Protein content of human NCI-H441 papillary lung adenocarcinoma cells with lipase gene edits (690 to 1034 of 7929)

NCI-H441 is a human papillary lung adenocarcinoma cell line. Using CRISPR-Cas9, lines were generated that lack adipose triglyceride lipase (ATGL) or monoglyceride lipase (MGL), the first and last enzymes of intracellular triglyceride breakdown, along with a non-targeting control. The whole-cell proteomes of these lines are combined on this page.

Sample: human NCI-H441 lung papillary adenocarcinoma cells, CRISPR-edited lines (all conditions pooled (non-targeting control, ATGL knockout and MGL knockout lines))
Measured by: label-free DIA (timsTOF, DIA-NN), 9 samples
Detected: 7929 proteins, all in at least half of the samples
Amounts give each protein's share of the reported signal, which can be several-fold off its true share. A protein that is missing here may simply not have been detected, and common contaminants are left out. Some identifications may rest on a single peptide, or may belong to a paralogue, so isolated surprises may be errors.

SH3KBP1 (SH3 domain-containing kinase-binding protein 1) [Q96B97]: 0.031%; ATP5MF (ATP synthase F(0) complex subunit f, mitochondrial) [P56134]: 0.031%; CDV3 (Protein CDV3 homolog) [Q9UKY7]: 0.031%; MRPL15 (Large ribosomal subunit protein uL15m) [Q9P015]: 0.031%; PPP1CA (Serine/threonine-protein phosphatase PP1-alpha catalytic subunit) [P62136]: 0.031%; CNN2 (Calponin-2) [Q99439]: 0.031%; SAP18 (Histone deacetylase complex subunit SAP18) [O00422]: 0.031%; SEC31A (Protein transport protein Sec31A) [O94979]: 0.031%; BLVRB (Flavin reductase (NADPH)) [P30043]: 0.031%.
GCN1 (Stalled ribosome sensor GCN1) [Q92616]: 0.031%; TOP2A (DNA topoisomerase 2-alpha) [P11388]: 0.031%; AHSA1 (Activator of 90 kDa heat shock protein ATPase homolog 1) [O95433]: 0.031%; ACADM (Medium-chain specific acyl-CoA dehydrogenase, mitochondrial) [P11310]: 0.03%; SF1 (Splicing factor 1) [Q15637]: 0.03%; IPO5 (Importin-5) [O00410]: 0.03%; PAK2 (Serine/threonine-protein kinase PAK 2) [Q13177]: 0.03%; CTNNB1 (Catenin beta-1) [P35222]: 0.03%; CISD2 (CDGSH iron-sulfur domain-containing protein 2) [Q8N5K1]: 0.03%.
RPRD1B (Regulation of nuclear pre-mRNA domain-containing protein 1B) [Q9NQG5]: 0.03%; FKBP3 (Peptidyl-prolyl cis-trans isomerase FKBP3) [Q00688]: 0.03%; TMEM97 (Sigma intracellular receptor 2) [Q5BJF2]: 0.03%; LUC7L2 (Putative RNA-binding protein Luc7-like 2) [Q9Y383]: 0.03%; GNPNAT1 (Glucosamine 6-phosphate N-acetyltransferase) [Q96EK6]: 0.03%; JPT1 (Jupiter microtubule associated homolog 1) [Q9UK76]: 0.03%; TNC (Tenascin) [P24821]: 0.03%; BZW1 (eIF5-mimic protein 2) [Q7L1Q6]: 0.03%; DBI (Acyl-CoA-binding protein) [P07108]: 0.03%.
KPNA6 (Importin subunit alpha-7) [O60684]: 0.03%; DCAF7 (DDB1- and CUL4-associated factor 7) [P61962]: 0.03%; CLTB (Clathrin light chain B) [P09497]: 0.03%; UBE2M (NEDD8-conjugating enzyme Ubc12) [P61081]: 0.03%; SURF4 (Surfeit locus protein 4) [O15260]: 0.03%; CAPRIN1 (Caprin-1) [Q14444]: 0.03%; NSUN2 (RNA cytosine C(5)-methyltransferase NSUN2) [Q08J23]: 0.03%; NAA15 (N-alpha-acetyltransferase 15, NatA auxiliary subunit) [Q9BXJ9]: 0.029%; SMS (Spermine synthase) [P52788]: 0.029%.
RAB27A (Ras-related protein Rab-27A) [P51159]: 0.029%; SUMO1 (Small ubiquitin-related modifier 1) [P63165]: 0.029%; EIF3K (Eukaryotic translation initiation factor 3 subunit K) [Q9UBQ5]: 0.029%; G6PD (Glucose-6-phosphate 1-dehydrogenase) [P11413]: 0.029%; HINT2 (Adenosine 5'-monophosphoramidase HINT2) [Q9BX68]: 0.029%; CAPG (Macrophage-capping protein) [P40121]: 0.029%; CMBL (Carboxymethylenebutenolidase homolog) [Q96DG6]: 0.029%; OTUB1 (Ubiquitin thioesterase OTUB1) [Q96FW1]: 0.029%; HNRNPF (Heterogeneous nuclear ribonucleoprotein F) [P52597]: 0.029%.
RAD23B (UV excision repair protein RAD23 homolog B) [P54727]: 0.029%; PRDX2 (Peroxiredoxin-2) [P32119]: 0.029%; BROX (BRO1 domain-containing protein BROX) [Q5VW32]: 0.029%; CLNS1A (Methylosome subunit pICln) [P54105]: 0.029%; CLTA (Clathrin light chain A) [P09496]: 0.029%; MTDH (Protein LYRIC) [Q86UE4]: 0.029%; ATP5F1D (ATP synthase F(1) complex subunit delta, mitochondrial) [P30049]: 0.029%; AARS2 (Alanine--tRNA ligase, mitochondrial) [Q5JTZ9]: 0.029%; ACTN1 (Alpha-actinin-1) [P12814]: 0.028%.
NAPSA (Napsin-A) [O96009]: 0.028%; LMNB2 (Lamin-B2) [Q03252]: 0.028%; DDX47 (Probable ATP-dependent RNA helicase DDX47) [Q9H0S4]: 0.028%; BOLA2 (BolA-like protein 2) [Q9H3K6]: 0.028%; UFD1 (Ubiquitin recognition factor in ER-associated degradation protein 1) [Q92890]: 0.028%; HEXB (Beta-hexosaminidase subunit beta) [P07686]: 0.028%; ARRB1 (Beta-arrestin-1) [P49407]: 0.028%; DECR1 (2,4-dienoyl-CoA reductase [(3E)-enoyl-CoA-producing], mitochondrial) [Q16698]: 0.028%; DLAT (Dihydrolipoyllysine-residue acetyltransferase component of pyruvate dehydrogenase complex, mitochondrial) [P10515]: 0.028%.
NDUFAB1 (Acyl carrier protein, mitochondrial) [O14561]: 0.028%; HMGN2 (Non-histone chromosomal protein HMG-17) [P05204]: 0.028%; LARP1 (La-related protein 1) [Q6PKG0]: 0.028%; PPP3CA (Protein phosphatase 3 catalytic subunit alpha) [Q08209]: 0.028%; NMT1 (Glycylpeptide N-tetradecanoyltransferase 1) [P30419]: 0.028%; MTCH2 (Mitochondrial carrier homolog 2) [Q9Y6C9]: 0.028%; ARCN1 (Coatomer subunit delta) [P48444]: 0.028%; MECP2 (Methyl-CpG-binding protein 2) [P51608]: 0.028%; ACIN1 (Apoptotic chromatin condensation inducer in the nucleus) [Q9UKV3]: 0.027%.
AP1B1 (AP-1 complex subunit beta-1) [Q10567]: 0.027%; HSPA4 (Heat shock 70 kDa protein 4) [P34932]: 0.027%; YWHAH (14-3-3 protein eta) [Q04917]: 0.027%; DDX6 (Probable ATP-dependent RNA helicase DDX6) [P26196]: 0.027%; PSMA2 (Proteasome subunit alpha type-2) [P25787]: 0.027%; SRP14 (Signal recognition particle 14 kDa protein) [P37108]: 0.027%; TRMT112 (Multifunctional methyltransferase subunit TRM112-like protein) [Q9UI30]: 0.027%; API5 (Apoptosis inhibitor 5) [Q9BZZ5]: 0.027%; ALDH18A1 (Delta-1-pyrroline-5-carboxylate synthase) [P54886]: 0.027%.
EIF5B (Eukaryotic translation initiation factor 5B) [O60841]: 0.027%; DAZAP1 (DAZ-associated protein 1) [Q96EP5]: 0.027%; ECH1 (Delta(3,5)-Delta(2,4)-dienoyl-CoA isomerase, mitochondrial) [Q13011]: 0.027%; AIMP1 (Aminoacyl tRNA synthase complex-interacting multifunctional protein 1) [Q12904]: 0.027%; PGAM5 (Serine/threonine-protein phosphatase PGAM5, mitochondrial) [Q96HS1]: 0.027%; PFDN1 (Prefoldin subunit 1) [O60925]: 0.027%; MTHFD1L (Monofunctional C1-tetrahydrofolate synthase, mitochondrial) [Q6UB35]: 0.027%; SFN (14-3-3 protein sigma) [P31947]: 0.027%; EFTUD2 (116 kDa U5 small nuclear ribonucleoprotein component) [Q15029]: 0.027%.
SCARB2 (Lysosome membrane protein 2) [Q14108]: 0.027%; PDCD6IP (Programmed cell death 6-interacting protein) [Q8WUM4]: 0.027%; AP2B1 (AP-2 complex subunit beta) [P63010]: 0.027%; BZW2 (eIF5-mimic protein 1) [Q9Y6E2]: 0.027%; PSMB3 (Proteasome subunit beta type-3) [P49720]: 0.027%; NUP93 (Nuclear pore complex protein Nup93) [Q8N1F7]: 0.027%; SEC22B (Vesicle-trafficking protein SEC22b) [O75396]: 0.027%; COPG1 (Coatomer subunit gamma-1) [Q9Y678]: 0.027%; TBL1XR1 (F-box-like/WD repeat-containing protein TBL1XR1) [Q9BZK7]: 0.027%.
TPT1 (Translationally-controlled tumor protein) [P13693]: 0.027%; PDXDC1 (Pyridoxal-dependent decarboxylase domain-containing protein 1) [Q6P996]: 0.027%; PAK1 (Serine/threonine-protein kinase PAK 1) [Q13153]: 0.026%; PSMD3 (26S proteasome non-ATPase regulatory subunit 3) [O43242]: 0.026%; UQCRC2 (Cytochrome b-c1 complex subunit 2, mitochondrial) [P22695]: 0.026%; TM9SF4 (Transmembrane 9 superfamily member 4) [Q92544]: 0.026%; EIF2S1 (Eukaryotic translation initiation factor 2 subunit 1) [P05198]: 0.026%; COX5A (Cytochrome c oxidase subunit 5A, mitochondrial) [P20674]: 0.026%; HNRNPUL2 (Heterogeneous nuclear ribonucleoprotein U-like protein 2) [Q1KMD3]: 0.026%.
SEPTIN9 (Septin-9) [Q9UHD8]: 0.026%; B4GALT1 (Beta-1,4-galactosyltransferase 1) [P15291]: 0.026%; HNRNPH3 (Heterogeneous nuclear ribonucleoprotein H3) [P31942]: 0.026%; PPP2CA (Serine/threonine-protein phosphatase 2A catalytic subunit alpha isoform) [P67775]: 0.026%; DIAPH1 (Protein diaphanous homolog 1) [O60610]: 0.026%; MPRIP (Myosin phosphatase Rho-interacting protein) [Q6WCQ1]: 0.026%; PFDN5 (Prefoldin subunit 5) [Q99471]: 0.026%; SRP68 (Signal recognition particle subunit SRP68) [Q9UHB9]: 0.026%; TNKS1BP1 (182 kDa tankyrase-1-binding protein) [Q9C0C2]: 0.026%.
MAPK15 (Mitogen-activated protein kinase 15) [Q8TD08]: 0.026%, seen in 5 of 9; SEPTIN7 (Septin-7) [Q16181]: 0.026%; TTLL12 (Tubulin--tyrosine ligase-like protein 12) [Q14166]: 0.026%; PLP2 (Proteolipid protein 2) [Q04941]: 0.026%; ITCH (E3 ubiquitin-protein ligase Itchy homolog) [Q96J02]: 0.026%; TFG (Protein TFG) [Q92734]: 0.026%; ATP5PB (ATP synthase peripheral stalk subunit b, mitochondrial) [P24539]: 0.026%; SNRPD3 (Small nuclear ribonucleoprotein Sm D3) [P62318]: 0.026%; SUPT16H (FACT complex subunit SPT16) [Q9Y5B9]: 0.026%.
PABPC4 (Polyadenylate-binding protein 4) [Q13310]: 0.026%; PSMD1 (26S proteasome non-ATPase regulatory subunit 1) [Q99460]: 0.026%; CSRP1 (Cysteine and glycine-rich protein 1) [P21291]: 0.026%; POFUT1 (GDP-fucose protein O-fucosyltransferase 1) [Q9H488]: 0.026%; NAA25 (N-alpha-acetyltransferase 25, NatB auxiliary subunit) [Q14CX7]: 0.026%; DNM2 (Dynamin-2) [P50570]: 0.026%; ACO2 (Aconitate hydratase, mitochondrial) [Q99798]: 0.026%; EFHD2 (EF-hand domain-containing protein D2) [Q96C19]: 0.026%; RALB (Ras-related protein Ral-B) [P11234]: 0.025%.
PCNA (Proliferating cell nuclear antigen) [P12004]: 0.025%; MCM4 (DNA replication licensing factor MCM4) [P33991]: 0.025%; MAT2A (S-adenosylmethionine synthase isoform type-2) [P31153]: 0.025%; HADHB (Trifunctional enzyme subunit beta, mitochondrial) [P55084]: 0.025%; DPYSL2 (Dihydropyrimidinase-related protein 2) [Q16555]: 0.025%; FEN1 (Flap endonuclease 1) [P39748]: 0.025%; BCAP31 (B-cell receptor-associated protein 31) [P51572]: 0.025%; SLC1A5 (Neutral amino acid transporter B(0)) [Q15758]: 0.025%; COASY (Bifunctional coenzyme A synthase) [Q13057]: 0.025%.
PSMD13 (26S proteasome non-ATPase regulatory subunit 13) [Q9UNM6]: 0.025%; NDUFS1 (NADH-ubiquinone oxidoreductase 75 kDa subunit, mitochondrial) [P28331]: 0.025%; CD2AP (CD2-associated protein) [Q9Y5K6]: 0.025%; NDUFA2 (NADH dehydrogenase [ubiquinone] 1 alpha subcomplex subunit 2) [O43678]: 0.025%; PSMA5 (Proteasome subunit alpha type-5) [P28066]: 0.025%; RPL36AL (Ribosomal protein eL42-like) [Q969Q0]: 0.025%; SDCBP (Syntenin-1) [O00560]: 0.025%; CAV1 (Caveolin-1) [Q03135]: 0.025%; CD109 (CD109 antigen) [Q6YHK3]: 0.025%.
MOB1B/MOB1A (MOB kinase activator 1B) [Q7L9L4]: 0.025%; FXR1 (RNA-binding protein FXR1) [P51114]: 0.025%; NDUFS3 (NADH dehydrogenase [ubiquinone] iron-sulfur protein 3, mitochondrial) [O75489]: 0.025%; PSMD5 (26S proteasome non-ATPase regulatory subunit 5) [Q16401]: 0.025%; PSMD7 (26S proteasome non-ATPase regulatory subunit 7) [P51665]: 0.024%; PPL (Periplakin) [O60437]: 0.024%; HADHA (Trifunctional enzyme subunit alpha, mitochondrial) [P40939]: 0.024%; YWHAQ (14-3-3 protein theta) [P27348]: 0.024%; EPCAM (Epithelial cell adhesion molecule) [P16422]: 0.024%.
APMAP (Adipocyte plasma membrane-associated protein) [Q9HDC9]: 0.024%; HM13 (Signal peptide peptidase) [Q8TCT9]: 0.024%; MAPK1 (Mitogen-activated protein kinase 1) [P28482]: 0.024%; CTNNBL1 (Beta-catenin-like protein 1) [Q8WYA6]: 0.024%; CAMK2D (Calcium/calmodulin-dependent protein kinase type II subunit delta) [Q13557]: 0.024%; S100A2 (Protein S100-A2) [P29034]: 0.024%; AK1 (Adenylate kinase isoenzyme 1) [P00568]: 0.024%; CYC1 (Cytochrome c1, heme protein, mitochondrial) [P08574]: 0.024%; GNB1 (Guanine nucleotide-binding protein G(I)/G(S)/G(T) subunit beta-1) [P62873]: 0.024%.
COX5B (Cytochrome c oxidase subunit 5B, mitochondrial) [P10606]: 0.024%; IPO7 (Importin-7) [O95373]: 0.024%; MRPL19 (Large ribosomal subunit protein bL19m) [P49406]: 0.024%; MYG1 (MYG1 exonuclease) [Q9HB07]: 0.024%; ACSL3 (Fatty acid CoA ligase Acsl3) [O95573]: 0.024%; CDC42 (Cell division control protein 42 homolog) [P60953]: 0.024%; UCHL3 (Ubiquitin carboxyl-terminal hydrolase isozyme L3) [P15374]: 0.024%; STT3B (Dolichyl-diphosphooligosaccharide--protein glycosyltransferase subunit STT3B) [Q8TCJ2]: 0.024%; FAF2 (FAS-associated factor 2) [Q96CS3]: 0.024%.
PRDX4 (Peroxiredoxin-4) [Q13162]: 0.024%; IGF2BP3 (Insulin-like growth factor 2 mRNA-binding protein 3) [O00425]: 0.024%; LMO7 (LIM domain only protein 7) [Q8WWI1]: 0.024%; HDAC1 (Histone deacetylase 1) [Q13547]: 0.024%; ARF5 (ADP-ribosylation factor 5) [P84085]: 0.023%; PPP2R2A (Serine/threonine-protein phosphatase 2A 55 kDa regulatory subunit B alpha isoform) [P63151]: 0.023%; MET (Hepatocyte growth factor receptor) [P08581]: 0.023%; RNPS1 (RNA-binding protein with serine-rich domain 1) [Q15287]: 0.023%; ADAR (Double-stranded RNA-specific adenosine deaminase) [P55265]: 0.023%.
MYO1C (Unconventional myosin-Ic) [O00159]: 0.023%; GRK2 (Beta-adrenergic receptor kinase 1) [P25098]: 0.023%; LRRC47 (Leucine-rich repeat-containing protein 47) [Q8N1G4]: 0.023%; SF3B3 (Splicing factor 3B subunit 3) [Q15393]: 0.023%; SMN1 (Survival motor neuron protein) [Q16637]: 0.023%; ASAH1 (Acid ceramidase) [Q13510]: 0.023%; DHRS9 (Dehydrogenase/reductase SDR family member 9) [Q9BPW9]: 0.023%; SCCPDH (Saccharopine dehydrogenase-like oxidoreductase) [Q8NBX0]: 0.023%; C1QBP (Complement component 1 Q subcomponent-binding protein, mitochondrial) [Q07021]: 0.023%.
TNPO1 (Transportin-1) [Q92973]: 0.023%; LAP3 (Cytosol aminopeptidase) [P28838]: 0.023%; PDCD6 (Programmed cell death protein 6) [O75340]: 0.023%; ITGB6 (Integrin beta-6) [P18564]: 0.023%; SFXN1 (Sideroflexin-1) [Q9H9B4]: 0.023%; HEXA (Beta-hexosaminidase subunit alpha) [P06865]: 0.023%; OLA1 (Obg-like ATPase 1) [Q9NTK5]: 0.023%; SCP2 (Sterol carrier protein 2) [P22307]: 0.023%; PLOD2 (Procollagen-lysine,2-oxoglutarate 5-dioxygenase 2) [O00469]: 0.023%.
EIF3E (Eukaryotic translation initiation factor 3 subunit E) [P60228]: 0.023%; CYFIP1 (Cytoplasmic FMR1-interacting protein 1) [Q7L576]: 0.023%; BCLAF1 (Bcl-2-associated transcription factor 1) [Q9NYF8]: 0.023%; EIF5 (Eukaryotic translation initiation factor 5) [P55010]: 0.023%; ERLIN2 (Erlin-2) [O94905]: 0.023%; RPS6KA1 (Ribosomal protein S6 kinase alpha-1) [Q15418]: 0.023%; ALDH5A1 (Succinate-semialdehyde dehydrogenase, mitochondrial) [P51649]: 0.022%; GNB2 (Guanine nucleotide-binding protein G(I)/G(S)/G(T) subunit beta-2) [P62879]: 0.022%; SMAD2 (Mothers against decapentaplegic homolog 2) [Q15796]: 0.022%.
ARHGAP4 (Rho GTPase-activating protein 4) [P98171]: 0.022%; VBP1 (Prefoldin subunit 3) [P61758]: 0.022%; LYN (Tyrosine-protein kinase Lyn) [P07948]: 0.022%; MCTS1 (Malignant T-cell-amplified sequence 1) [Q9ULC4]: 0.022%; DIABLO (Diablo IAP-binding mitochondrial protein) [Q9NR28]: 0.022%; PRPF8 (Pre-mRNA-processing-splicing factor 8) [Q6P2Q9]: 0.022%; PPP1CB (Serine/threonine-protein phosphatase PP1-beta catalytic subunit) [P62140]: 0.022%; RPS10 (Small ribosomal subunit protein eS10) [P46783]: 0.022%; OXSR1 (Serine/threonine-protein kinase OSR1) [O95747]: 0.022%.
UGGT1 (UDP-glucose:glycoprotein glucosyltransferase 1) [Q9NYU2]: 0.022%; ZNF207 (BUB3-interacting and GLEBS motif-containing protein ZNF207) [O43670]: 0.022%; PLS1 (Plastin-1) [Q14651]: 0.022%; TXNDC5 (Thioredoxin domain-containing protein 5) [Q8NBS9]: 0.022%; U2AF2 (Splicing factor U2AF 65 kDa subunit) [P26368]: 0.022%; CTPS1 (CTP synthase 1) [P17812]: 0.022%; CYB5R3 (NADH-cytochrome b5 reductase 3) [P00387]: 0.022%; RAB2A (Ras-related protein Rab-2A) [P61019]: 0.022%; RDX (Radixin) [P35241]: 0.022%.
FH (Fumarate hydratase, mitochondrial) [P07954]: 0.022%; EIF3H (Eukaryotic translation initiation factor 3 subunit H) [O15372]: 0.022%; MBNL1 (Muscleblind-like protein 1) [Q9NR56]: 0.022%; NUP210 (Nuclear pore membrane glycoprotein 210) [Q8TEM1]: 0.022%; CORO1C (Coronin-1C) [Q9ULV4]: 0.022%; NDUFB4 (NADH dehydrogenase [ubiquinone] 1 beta subcomplex subunit 4) [O95168]: 0.022%; CRKL (Crk-like protein) [P46109]: 0.022%; COMT (Catechol O-methyltransferase) [P21964]: 0.022%; CCAR2 (Cell cycle and apoptosis regulator protein 2) [Q8N163]: 0.022%.
PITPNB (Phosphatidylinositol transfer protein beta isoform) [P48739]: 0.022%; WARS1 (Tryptophan--tRNA ligase, cytoplasmic) [P23381]: 0.022%; C11orf68 (UPF0696 protein C11orf68) [Q9H3H3]: 0.022%; GDI1 (Rab GDP dissociation inhibitor alpha) [P31150]: 0.022%; PACSIN2 (Protein kinase C and casein kinase substrate in neurons protein 2) [Q9UNF0]: 0.022%; IGF2BP2 (Insulin-like growth factor 2 mRNA-binding protein 2) [Q9Y6M1]: 0.022%; MARCKS (Myristoylated alanine-rich C-kinase substrate) [P29966]: 0.022%; GALM (Galactose mutarotase) [Q96C23]: 0.022%; U2AF1 (Splicing factor U2AF 35 kDa subunit) [Q01081]: 0.022%.
MRTO4 (mRNA turnover protein 4 homolog) [Q9UKD2]: 0.022%; SRP19 (Signal recognition particle 19 kDa protein) [P09132]: 0.022%; RTCB (RNA-splicing ligase RtcB homolog) [Q9Y3I0]: 0.022%; PRKAA1 (5'-AMP-activated protein kinase catalytic subunit alpha-1) [Q13131]: 0.022%; UROD (Uroporphyrinogen decarboxylase) [P06132]: 0.022%; ACTL6A (Actin-like protein 6A) [O96019]: 0.022%; NDUFA4 (Cytochrome c oxidase subunit NDUFA4) [O00483]: 0.022%; USO1 (General vesicular transport factor p115) [O60763]: 0.022%; PSMC1 (26S proteasome regulatory subunit 4) [P62191]: 0.022%.
DDX1 (ATP-dependent RNA helicase DDX1) [Q92499]: 0.021%; PDLIM7 (PDZ and LIM domain protein 7) [Q9NR12]: 0.021%; AK4 (Adenylate kinase 4, mitochondrial) [P27144]: 0.021%; PUF60 (Poly(U)-binding-splicing factor PUF60) [Q9UHX1]: 0.021%; UBA6 (Ubiquitin-like modifier-activating enzyme 6) [A0AVT1]: 0.021%; CPOX (Oxygen-dependent coproporphyrinogen-III oxidase, mitochondrial) [P36551]: 0.021%; CARHSP1 (Calcium-regulated heat-stable protein 1) [Q9Y2V2]: 0.021%; FDPS (Farnesyl pyrophosphate synthase) [P14324]: 0.021%; MLEC (Malectin) [Q14165]: 0.021%.
APEX1 (DNA repair nuclease/redox regulator APEX1) [P27695]: 0.021%; NUDC (Nuclear migration protein nudC) [Q9Y266]: 0.021%; UQCRFS1 (Cytochrome b-c1 complex subunit Rieske, mitochondrial) [P47985]: 0.021%; COPS4 (COP9 signalosome complex subunit 4) [Q9BT78]: 0.021%; RPL38 (Large ribosomal subunit protein eL38) [P63173]: 0.021%; DHCR7 (7-dehydrocholesterol reductase) [Q9UBM7]: 0.021%; CHMP2B (Charged multivesicular body protein 2b) [Q9UQN3]: 0.021%; TRAPPC3 (Trafficking protein particle complex subunit 3) [O43617]: 0.021%; SH3GL1 (Endophilin-A2) [Q99961]: 0.021%.
COTL1 (Coactosin-like protein) [Q14019]: 0.021%; SLC35B2 (Adenosine 3'-phospho 5'-phosphosulfate transporter 1) [Q8TB61]: 0.021%; SPTBN1 (Spectrin beta chain, non-erythrocytic 1) [Q01082]: 0.021%; HLA-C (HLA class I histocompatibility antigen, C alpha chain) [P10321]: 0.021%; VKORC1 (Vitamin K epoxide reductase complex subunit 1) [Q9BQB6]: 0.021%; PARP4 (Protein mono-ADP-ribosyltransferase PARP4) [Q9UKK3]: 0.021%; PFN2 (Profilin-2) [P35080]: 0.021%; EIF2B3 (Translation initiation factor eIF2B subunit gamma) [Q9NR50]: 0.021%; GNPDA1 (Glucosamine-6-phosphate deaminase 1) [P46926]: 0.021%.
PGM2L1 (Glucose 1,6-bisphosphate synthase) [Q6PCE3]: 0.021%; PAFAH1B1 (Platelet-activating factor acetylhydrolase IB subunit beta) [P43034]: 0.021%; CSK (Tyrosine-protein kinase CSK) [P41240]: 0.021%; CCDC6 (Coiled-coil domain-containing protein 6) [Q16204]: 0.021%; PTMS (Parathymosin) [P20962]: 0.021%; TACSTD2 (Tumor-associated calcium signal transducer 2) [P09758]: 0.021%; NAXE (NAD(P)H-hydrate epimerase) [Q8NCW5]: 0.021%; PDCD5 (Programmed cell death protein 5) [O14737]: 0.021%; MAGED2 (Melanoma-associated antigen D2) [Q9UNF1]: 0.021%.
DARS2 (Aspartate--tRNA ligase, mitochondrial) [Q6PI48]: 0.021%; LMAN2 (Vesicular integral-membrane protein VIP36) [Q12907]: 0.021%; USP7 (Ubiquitin carboxyl-terminal hydrolase 7) [Q93009]: 0.021%; EVPL (Envoplakin) [Q92817]: 0.021%; NARS2 (Asparaginyl-tRNA synthetase) [Q96I59]: 0.021%; EIF4G2 (Eukaryotic translation initiation factor 4 gamma 2) [P78344]: 0.021%; DDAH1 (N(G),N(G)-dimethylarginine dimethylaminohydrolase 1) [O94760]: 0.021%; ABCE1 (ATP-binding cassette sub-family E member 1) [P61221]: 0.021%; LCN2 (Neutrophil gelatinase-associated lipocalin) [P80188]: 0.021%.
SQSTM1 (Sequestosome-1) [Q13501]: 0.021%; GNA11 (Guanine nucleotide-binding protein subunit alpha-11) [P29992]: 0.021%; GSN (Gelsolin) [P06396]: 0.02%; BAG2 (BAG family molecular chaperone regulator 2) [O95816]: 0.02%; XRN2 (5'-3' exoribonuclease 2) [Q9H0D6]: 0.02%; SARG (Specifically androgen-regulated gene protein) [Q9BW04]: 0.02%; SORD (Sorbitol dehydrogenase) [Q00796]: 0.02%; S100A14 (Protein S100-A14) [Q9HCY8]: 0.02%; PSMC5 (26S proteasome regulatory subunit 8) [P62195]: 0.02%.
RBM4 (RNA-binding protein 4) [Q9BWF3]: 0.02%; EIF3F (Eukaryotic translation initiation factor 3 subunit F) [O00303]: 0.02%; RDH11 (Retinol dehydrogenase 11) [Q8TC12]: 0.02%; PDCD10 (Programmed cell death protein 10) [Q9BUL8]: 0.02%; RPL32 (Large ribosomal subunit protein eL32) [P62910]: 0.02%; SCEL (Sciellin) [O95171]: 0.02%; HSD17B12 (Very-long-chain 3-oxoacyl-CoA reductase) [Q53GQ0]: 0.02%; UQCR10 (Cytochrome b-c1 complex subunit 9) [Q9UDW1]: 0.02%; TCEA1 (Transcription elongation factor A protein 1) [P23193]: 0.02%.
SLC25A24 (Mitochondrial adenyl nucleotide antiporter SLC25A24) [Q6NUK1]: 0.02%; SRRT (Serrate RNA effector molecule homolog) [Q9BXP5]: 0.02%; RAB34 (Ras-related protein Rab-34) [Q9BZG1]: 0.02%; GTF2I (General transcription factor II-I) [P78347]: 0.02%; AP1M2 (AP-1 complex subunit mu-2) [Q9Y6Q5]: 0.02%; LBR (Delta(14)-sterol reductase LBR) [Q14739]: 0.02%; ME2 (NAD-dependent malic enzyme, mitochondrial) [P23368]: 0.02%; SLC2A1 (Solute carrier family 2, facilitated glucose transporter member 1) [P11166]: 0.02%; FSCN1 (Fascin) [Q16658]: 0.02%.
ECHS1 (Enoyl-CoA hydratase, mitochondrial) [P30084]: 0.02%; SNRNP200 (U5 small nuclear ribonucleoprotein 200 kDa helicase) [O75643]: 0.02%; DTYMK (Thymidylate kinase) [P23919]: 0.02%; ALDH9A1 (4-trimethylaminobutyraldehyde dehydrogenase) [P49189]: 0.02%; CACYBP (Calcyclin-binding protein) [Q9HB71]: 0.02%; SNRPA1 (U2 small nuclear ribonucleoprotein A') [P09661]: 0.02%; RBM47 (RNA-binding protein 47) [A0AV96]: 0.02%; SPATS2L (SPATS2-like protein) [Q9NUQ6]: 0.02%; NHP2 (H/ACA ribonucleoprotein complex subunit 2) [Q9NX24]: 0.02%.
UBTF (Nucleolar transcription factor 1) [P17480]: 0.02%; ENOPH1 (Enolase-phosphatase E1) [Q9UHY7]: 0.02%; PPA2 (Inorganic pyrophosphatase 2, mitochondrial) [Q9H2U2]: 0.02%.